NCK1 Cytoplasmic protein, Bos taurus

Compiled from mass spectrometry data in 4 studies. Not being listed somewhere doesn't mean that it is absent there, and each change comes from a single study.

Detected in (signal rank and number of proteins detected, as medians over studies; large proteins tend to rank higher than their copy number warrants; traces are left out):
granulosa cells; #2200 of 4100 (1 study)
arcuate nucleus; #2500 of 4300 (1 study)
kidney; #3000 of 5200 (1 study)
myoblasts; #2900 of 4800 (1 study)